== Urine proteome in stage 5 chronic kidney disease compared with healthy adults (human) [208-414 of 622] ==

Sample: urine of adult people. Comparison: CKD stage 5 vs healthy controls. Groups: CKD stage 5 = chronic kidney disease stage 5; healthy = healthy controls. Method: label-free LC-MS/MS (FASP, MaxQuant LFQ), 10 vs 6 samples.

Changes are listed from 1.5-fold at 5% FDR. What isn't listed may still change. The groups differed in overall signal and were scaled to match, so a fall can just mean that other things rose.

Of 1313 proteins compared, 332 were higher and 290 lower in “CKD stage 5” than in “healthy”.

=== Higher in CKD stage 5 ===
• IGLV3-19, Immunoglobulin lambda variable 3-19 [P01714]; 12-fold, 10/10 agree
• OGN, Mimecan [P20774]; 12-fold, 9/10 agree
• IGKV1D-33, Immunoglobulin kappa variable 1D-33 [P01593]; 12-fold, 10/10 agree
• IGLV3-9, Immunoglobulin lambda variable 3-9 [A0A075B6K5]; 12-fold, 10/10 agree
• AGT, Angiotensinogen [P01019]; 12-fold, 10/10 agree
• IGFBP5, Insulin-like growth factor-binding protein 5 [P24593]; 11-fold, 9/9 agree
• C4A, Complement C4-A [P0C0L4]; 11-fold, 10/10 agree
• PLG, Plasminogen [P00747]; 11-fold, 10/10 agree
• TTR, Transthyretin [P02766]; 11-fold, 10/10 agree
• CCL14, C-C motif chemokine 14 [Q16627]; 11-fold, 7/7 agree
• IGLV7-43, Immunoglobulin lambda variable 7-43 [P04211]; 11-fold, 10/10 agree
• IGLL5/IGLC1, Immunoglobulin lambda-like polypeptide 5 [B9A064]; 10-fold, 10/10 agree
• IGHV4OR15-8, Putative V-set and immunoglobulin domain-containing-like protein IGHV4OR15-8 [A0A087WW49]; 10-fold, 9/9 agree
• TAGLN, Transgelin [Q01995]; 10-fold, 7/7 agree
• POSTN, Periostin [Q15063]; 10-fold, 5/5 agree
• SPON2, Spondin-2 [Q9BUD6]; 10-fold, 7/7 agree
• FABP1, Fatty acid-binding protein, liver [P07148]; 10-fold, 9/10 agree
• SCGB1A1, Uteroglobin [P11684]; 9.9-fold, 10/10 agree
• ALB, Albumin [P02768]; 9.9-fold, 10/10 agree
• IGHV3-49 [A0A087WU91]; 9.8-fold, 10/10 agree
• ART3, Ecto-ADP-ribosyltransferase 3 [Q13508]; 9.7-fold, 10/10 agree
• PFN1, Profilin-1 [P07737]; 9.6-fold, 9/10 agree
• FLOT1, Flotillin-1 [O75955]; 9.6-fold, 6/6 agree
• ARPC5, Actin-related protein 2/3 complex subunit 5 [O15511]; 9.4-fold, 2/2 agree
• H4C1, Histone H4 [P62805]; 9.3-fold, 10/10 agree
• TIMP1, Metalloproteinase inhibitor 1 [P01033]; 9.3-fold, 10/10 agree
• AFM, Afamin [P43652]; 9.2-fold, 9/10 agree
• SPINK5, Serine protease inhibitor Kazal-type 5 [Q9NQ38]; 9.2-fold, 10/10 agree
• RCN1, Reticulocalbin-1 [Q15293]; 9.1-fold, 10/10 agree
• F11R, Junctional adhesion molecule A [Q9Y624]; 9-fold, 10/10 agree
• CPPED1, Serine/threonine-protein phosphatase CPPED1 [Q9BRF8]; 8.9-fold, 2/2 agree
• IGLL5 [A0A087WYR4]; 8.9-fold, 10/10 agree
• SUMO3/SUMO4, Small ubiquitin-related modifier 3 [P55854]; 8.9-fold, 9/9 agree
• HSPB6, Heat shock protein beta-6 [O14558]; 8.8-fold, 6/6 agree
• FAM234A, Protein FAM234A [Q9H0X4]; 8.6-fold, 2/2 agree
• C4BPA, C4b-binding protein alpha chain [P04003]; 8.5-fold, 8/8 agree
• SOD2, Superoxide dismutase [Mn], mitochondrial [P04179]; 8.4-fold, 7/7 agree
• PLCG2, 1-phosphatidylinositol 4,5-bisphosphate phosphodiesterase gamma-2 [P16885]; 8.2-fold, 8/8 agree
• TTC6, Tetratricopeptide repeat domain 6 [G3V3A5]; 8.2-fold, 7/7 agree
• UFM1, Ubiquitin-fold modifier 1 [P61960]; 8-fold, 6/6 agree
• ITIH1, Inter-alpha-trypsin inhibitor heavy chain H1 [P19827]; 8-fold, 10/10 agree
• IGLV3-12, Immunoglobulin lambda variable 3-12 [A0A075B6K2]; 7.9-fold, 2/2 agree
• SCG2, Secretogranin-2 [P13521]; 7.8-fold, 9/9 agree
• B2M, Beta-2-microglobulin [P61769]; 7.8-fold, 9/10 agree
• ORM1, Alpha-1-acid glycoprotein 1 [P02763]; 7.8-fold, 10/10 agree
• GCA, Grancalcin [P28676]; 7.7-fold, 9/9 agree
• IGLC3/IGLC2, Immunoglobulin lambda constant 3 [P0DOY3]; 7.7-fold, 10/10 agree
• VTN, Vitronectin [P04004]; 7.7-fold, 10/10 agree
• CST3, Cystatin-C [P01034]; 7.5-fold, 10/10 agree
• BST2, Bone marrow stromal antigen 2 [Q10589]; 7.5-fold, 4/4 agree
• LY75/CD302, Lymphocyte antigen 75 [O60449]; 7.5-fold, 6/6 agree
• CPNE8, Copine-8 [Q86YQ8]; 7.4-fold, 5/6 agree
• IGLV3-25, Immunoglobulin lambda variable 3-25 [P01717]; 7.3-fold, 10/10 agree
• CCL15, C-C motif chemokine 15 [Q16663]; 7.2-fold, 7/7 agree
• SHBG, Sex hormone-binding globulin [P04278]; 7.2-fold, 8/9 agree
• HYOU1, Hypoxia up-regulated protein 1 [Q9Y4L1]; 6.9-fold, 8/8 agree
• IGLV6-57, Immunoglobulin lambda variable 6-57 [P01721]; 6.9-fold, 10/10 agree
• IGHG1, Immunoglobulin heavy constant gamma 1 [P01857]; 6.9-fold, 10/10 agree
• IGHV3-23, Immunoglobulin heavy variable 3-23 [P01764]; 6.9-fold, 10/10 agree
• IGHA1, Immunoglobulin heavy constant alpha 1 [P01876]; 6.8-fold, 9/10 agree
• CFHR1, Complement factor H-related protein 1 [Q03591]; 6.8-fold, 10/10 agree
• IGHV3-33, Immunoglobulin heavy variable 3-33 [P01772]; 6.7-fold, 10/10 agree
• IGHG4, Immunoglobulin heavy constant gamma 4 [P01861]; 6.7-fold, 10/10 agree
• PROC, Vitamin K-dependent protein C [P04070]; 6.6-fold, 5/5 agree
• APOH, Beta-2-glycoprotein 1 [P02749]; 6.6-fold, 10/10 agree
• PCBP1, Poly(rC)-binding protein 1 [Q15365]; 6.4-fold, 2/2 agree
• GUCA2A, Guanylin [Q02747]; 6.4-fold, 10/10 agree
• C7, Complement component C7 [P10643]; 6.2-fold, 10/10 agree
• CST6, Cystatin-M [Q15828]; 6.2-fold, 10/10 agree
• PRIM2, DNA primase large subunit [P49643]; 6.2-fold, 10/10 agree
• AHSP, Alpha-hemoglobin-stabilizing protein [Q9NZD4]; 6.2-fold, 9/9 agree
• SERPINA3, Alpha-1-antichymotrypsin [P01011]; 6.2-fold, 9/10 agree
• CDC5L, Cell division cycle 5-like protein [Q99459]; 6.1-fold, 10/10 agree
• IGLV3-21, Immunoglobulin lambda variable 3-21 [P80748]; 6.1-fold, 10/10 agree
• IGKV1-5, Immunoglobulin kappa variable 1-5 [P01602]; 6.1-fold, 10/10 agree
• IGKV2-40/IGKV2D-40, Immunoglobulin kappa variable 2-40 [A0A087WW87]; 6-fold, 7/7 agree
• CAPN1, Calpain-1 catalytic subunit [P07384]; 6-fold, 5/5 agree
• IGKV1-17, Immunoglobulin kappa variable 1-17 [P01599]; 5.9-fold, 7/7 agree
• FGA, Fibrinogen alpha chain [P02671]; 5.7-fold, 10/10 agree
• PPP1R21, Protein phosphatase 1 regulatory subunit 21 [Q6ZMI0]; 5.7-fold, 6/6 agree
• A0A087WSY8; 5.7-fold, 10/10 agree
• ECM1, Extracellular matrix protein 1 [Q16610]; 5.7-fold, 10/10 agree
• F2, Prothrombin [P00734]; 5.6-fold, 10/10 agree
• CP, Ceruloplasmin [P00450]; 5.5-fold, 8/10 agree
• TRBC2/TRBC1, T cell receptor beta constant 2 [A0A5B9]; 5.5-fold, 2/2 agree
• BASP1, Brain acid soluble protein 1 [P80723]; 5.5-fold, 9/9 agree
• IGLV5-45, Immunoglobulin lambda variable 5-45 [A0A087WSX0]; 5.4-fold, 8/9 agree
• FTL, Ferritin light chain [P02792]; 5.4-fold, 9/10 agree
• TGFBI, Transforming growth factor-beta-induced protein ig-h3 [Q15582]; 5.4-fold, 9/9 agree
• FLNC, Filamin-C [Q14315]; 5.4-fold, 9/9 agree
• IGHV3-48, Immunoglobulin heavy variable 3-48 [P01763]; 5.3-fold, 9/9 agree
• GSN, Gelsolin [P06396]; 5.3-fold, 10/10 agree
• LOX, Protein-lysine 6-oxidase [P28300]; 5.3-fold, 10/10 agree
• PSME2, Proteasome activator complex subunit 2 [Q9UL46]; 5.3-fold, 3/3 agree
• GOLIM4, Golgi integral membrane protein 4 [O00461]; 5.3-fold, 2/2 agree
• MSMP, Prostate-associated microseminoprotein [Q1L6U9]; 5.2-fold, 6/6 agree
• FABP3, Fatty acid-binding protein, heart [P05413]; 5.2-fold, 10/10 agree
• IGHV3-30, Immunoglobulin heavy variable 3-30 [P01768]; 5.2-fold, 8/8 agree
• RAB7A, Ras-related protein Rab-7a [P51149]; 5.2-fold, 6/6 agree
• VAPA, Vesicle-associated membrane protein-associated protein A [Q9P0L0]; 5.2-fold, 6/6 agree
• HTRA1, Serine protease HTRA1 [Q92743]; 5.2-fold, 6/6 agree
• MAP1A, Microtubule-associated protein 1A [P78559]; 5.2-fold, 6/6 agree
• C1S, Complement C1s subcomponent [P09871]; 5.1-fold, 10/10 agree

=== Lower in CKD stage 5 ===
• PLBD2, Putative phospholipase B-like 2 [Q8NHP8]; 11-fold, 10/10 agree
• PTPRJ, Receptor-type tyrosine-protein phosphatase eta [Q12913]; 11-fold, 5/5 agree
• CEACAM8, Cell adhesion molecule CEACAM8 [P31997]; 11-fold, 7/7 agree
• MAN1A1, Mannosyl-oligosaccharide 1,2-alpha-mannosidase IA [P33908]; 11-fold, 10/10 agree
• DCHS1, Protocadherin-16 [Q96JQ0]; 11-fold, 8/8 agree
• BCAM, Basal cell adhesion molecule [P50895]; 10-fold, 8/8 agree
• FREM2, FRAS1-related extracellular matrix protein 2 [Q5SZK8]; 10-fold, 8/8 agree
• SDCBP, Syntenin-1 [O00560]; 10-fold, 10/10 agree
• LILRA5, Leukocyte immunoglobulin-like receptor subfamily A member 5 [A6NI73]; 10-fold, 2/2 agree
• MXRA8, Matrix remodeling-associated protein 8 [Q9BRK3]; 10-fold, 8/8 agree
• RELT, Tumor necrosis factor receptor superfamily member 19L [Q969Z4]; 10-fold, 4/4 agree
• HEG1, Protein HEG homolog 1 [Q9ULI3]; 10-fold, 9/9 agree
• SPPL2A, Signal peptide peptidase-like 2A [Q8TCT8]; 10-fold, 2/2 agree
• PRSS8, Prostasin [Q16651]; 10-fold, 10/10 agree
• HMCN1, Hemicentin-1 [Q96RW7]; 10-fold, 8/8 agree
• KIRREL1, Kin of IRRE-like protein 1 [Q96J84]; 9.9-fold, 7/7 agree
• OPCML, Opioid-binding protein/cell adhesion molecule [Q14982]; 9.8-fold, 6/7 agree
• VGF, Neurosecretory protein VGF [O15240]; 9.7-fold, 9/9 agree
• EPHB4, Ephrin type-B receptor 4 [P54760]; 9.7-fold, 7/7 agree
• CPVL, Probable serine carboxypeptidase CPVL [Q9H3G5]; 9.6-fold, 8/8 agree
• PCDHGC3, Protocadherin gamma-C3 [Q9UN70]; 9.5-fold, 9/9 agree
• LAIR1, Leukocyte-associated immunoglobulin-like receptor 1 [Q6GTX8]; 9.5-fold, 10/10 agree
• NEGR1, Neuronal growth regulator 1 [Q7Z3B1]; 9.3-fold, 9/9 agree
• FCGR3A, Low affinity immunoglobulin gamma Fc region receptor III-A [P08637]; 9.3-fold, 10/10 agree
• PDCD1LG2, Programmed cell death 1 ligand 2 [Q9BQ51]; 9.3-fold, 7/7 agree
• COL6A1, Collagen alpha-1(VI) chain [P12109]; 9.3-fold, 10/10 agree
• NID1, Nidogen-1 [P14543]; 9.2-fold, 10/10 agree
• CD248, Endosialin [Q9HCU0]; 8.9-fold, 10/10 agree
• NRXN1, Neurexin-1 [Q9ULB1]; 8.9-fold, 10/10 agree
• LAMC1, Laminin subunit gamma-1 [P11047]; 8.9-fold, 5/5 agree
• VPS4B, Vacuolar protein sorting-associated protein 4B [O75351]; 8.7-fold, 3/3 agree
• UMOD, Uromodulin [P07911]; 8.6-fold, 10/10 agree
• SPP1, Osteopontin [P10451]; 8.4-fold, 10/10 agree
• C11orf54, Ester hydrolase C11orf54 [Q9H0W9]; 8.3-fold, 9/9 agree
• CD58, Lymphocyte function-associated antigen 3 [P19256]; 8.3-fold, 2/2 agree
• GLB1, Beta-galactosidase [P16278]; 8.1-fold, 10/10 agree
• DLK1, Protein delta homolog 1 [P80370]; 8.1-fold, 9/9 agree
• SPINT1, Kunitz-type protease inhibitor 1 [O43278]; 8.1-fold, 10/10 agree
• PLD3, 5'-3' exonuclease PLD3 [Q8IV08]; 8-fold, 9/9 agree
• ENG, Endoglin [P17813]; 7.8-fold, 10/10 agree
• CALB1, Calbindin [P05937]; 7.8-fold, 6/6 agree
• CLEC4G, C-type lectin domain family 4 member G [Q6UXB4]; 7.8-fold, 9/9 agree
• ITFG1, T-cell immunomodulatory protein [Q8TB96]; 7.8-fold, 4/4 agree
• PRG2, Bone marrow proteoglycan [P13727]; 7.7-fold, 7/7 agree
• MMRN2, Multimerin-2 [Q9H8L6]; 7.7-fold, 10/10 agree
• VASN, Vasorin [Q6EMK4]; 7.5-fold, 10/10 agree
• MCAM, Cell surface glycoprotein MUC18 [P43121]; 7.3-fold, 9/9 agree
• GPRC5B, G-protein coupled receptor family C group 5 member B [Q9NZH0]; 7.2-fold, 6/6 agree
• COL12A1, Collagen alpha-1(XII) chain [Q99715]; 7.2-fold, 9/10 agree
• NOTCH3, Neurogenic locus notch homolog protein 3 [Q9UM47]; 7.2-fold, 7/7 agree
• LDHB, L-lactate dehydrogenase B chain [P07195]; 7.2-fold, 9/10 agree
• SLC12A3, Solute carrier family 12 member 3 [P55017]; 7.1-fold, 7/7 agree
• EFEMP2, EGF-containing fibulin-like extracellular matrix protein 2 [O95967]; 6.9-fold, 8/8 agree
• CNTN1, Contactin-1 [Q12860]; 6.9-fold, 10/10 agree
• GPC4, Glypican-4 [O75487]; 6.6-fold, 6/6 agree
• ALDOB, Fructose-bisphosphate aldolase B [P05062]; 6.5-fold, 9/9 agree
• GALNS, N-acetylgalactosamine-6-sulfatase [P34059]; 6.4-fold, 10/10 agree
• DPP7, Dipeptidyl peptidase 2 [Q9UHL4]; 6.4-fold, 9/9 agree
• EPHB3, Ephrin type-B receptor 3 [P54753]; 6.4-fold, 9/9 agree
• PROZ, Vitamin K-dependent protein Z [P22891]; 6.2-fold, 10/10 agree
• CDH11, Cadherin-11 [P55287]; 6.2-fold, 10/10 agree
• ALDH1A1, Aldehyde dehydrogenase 1A1 [P00352]; 6.2-fold, 8/8 agree
• SOD3, Extracellular superoxide dismutase [Cu-Zn] [P08294]; 6.1-fold, 8/8 agree
• DLST, Dihydrolipoyllysine-residue succinyltransferase component of 2-oxoglutarate dehydrogenase complex, mitochondrial [P36957]; 6.1-fold, 9/9 agree
• MMRN1, Multimerin-1 [Q13201]; 6.1-fold, 9/9 agree
• PCDH1, Protocadherin-1 [Q08174]; 6.1-fold, 6/6 agree
• MANBA, Beta-mannosidase [O00462]; 6-fold, 9/9 agree
• TSG101, Tumor susceptibility gene 101 protein [Q99816]; 6-fold, 3/3 agree
• APP, Amyloid-beta precursor protein [P05067]; 5.9-fold, 9/9 agree
• SORL1, Sortilin-related receptor [Q92673]; 5.9-fold, 3/3 agree
• DDR2, Discoidin domain-containing receptor 2 [Q16832]; 5.9-fold, 5/5 agree
• ARSB, Arylsulfatase B [P15848]; 5.8-fold, 10/10 agree
• PHPT1, 14 kDa phosphohistidine phosphatase [Q9NRX4]; 5.7-fold, 4/4 agree
• SIRPA, Tyrosine-protein phosphatase non-receptor type substrate 1 [P78324]; 5.7-fold, 10/10 agree
• XYLT1, Xylosyltransferase 1 [Q86Y38]; 5.7-fold, 4/4 agree
• CDH16, Cadherin-16 [O75309]; 5.7-fold, 6/6 agree
• BGN, Biglycan [P21810]; 5.6-fold, 6/7 agree
• CD200, OX-2 membrane glycoprotein [P41217]; 5.6-fold, 6/6 agree
• CREB3L3, Cyclic AMP-responsive element-binding protein 3-like protein 3 [Q68CJ9]; 5.6-fold, 4/4 agree
• MADCAM1, Mucosal addressin cell adhesion molecule 1 [Q13477]; 5.6-fold, 4/4 agree
• NGFR, Tumor necrosis factor receptor superfamily member 16 [P08138]; 5.5-fold, 4/4 agree
• GRN, Progranulin [P28799]; 5.5-fold, 8/8 agree
• IFI30, Gamma-interferon-inducible lysosomal thiol reductase [P13284]; 5.5-fold, 5/5 agree
• ACVR1B, Activin receptor type-1B [P36896]; 5.4-fold, 9/9 agree
• CHMP5, Charged multivesicular body protein 5 [Q9NZZ3]; 5.4-fold, 8/8 agree
• CLSTN1, Calsyntenin-1 [O94985]; 5.4-fold, 3/3 agree
• DNASE2, Deoxyribonuclease-2-alpha [O00115]; 5.3-fold, 4/4 agree
• CRYL1, Lambda-crystallin homolog [Q9Y2S2]; 5.3-fold, 3/3 agree
• KIAA0319L, Dyslexia-associated protein KIAA0319-like protein [Q8IZA0]; 5.3-fold, 3/3 agree
• PI3, Elafin [P19957]; 5.2-fold, 6/6 agree
• IGFLR1, IGF-like family receptor 1 [Q9H665]; 5.2-fold, 3/3 agree
• ADGRL1, Adhesion G protein-coupled receptor L1 [O94910]; 5.2-fold, 5/5 agree
• GUSB, Beta-glucuronidase [P08236]; 5.1-fold, 10/10 agree
• YWHAE, 14-3-3 protein epsilon [P62258]; 5.1-fold, 9/10 agree
• LAYN, Layilin [Q6UX15]; 5-fold, 8/8 agree
• TWSG1, Twisted gastrulation protein homolog 1 [Q9GZX9]; 5-fold, 9/9 agree
• SECTM1, Secreted and transmembrane protein 1 [Q8WVN6]; 5-fold, 10/10 agree
• DDR1, Epithelial discoidin domain-containing receptor 1 [Q08345]; 5-fold, 6/6 agree
• ICAM1, Intercellular adhesion molecule 1 [P05362]; 5-fold, 8/8 agree
• CDH6, Cadherin-6 [P55285]; 5-fold, 8/8 agree
• NAGA, Alpha-N-acetylgalactosaminidase [P17050]; 4.9-fold, 9/9 agree
• CD44, CD44 antigen [P16070]; 4.9-fold, 10/10 agree
• PDCD6, Programmed cell death protein 6 [O75340]; 4.8-fold, 3/3 agree
• TFF2, Trefoil factor 2 [Q03403]; 4.8-fold, 10/10 agree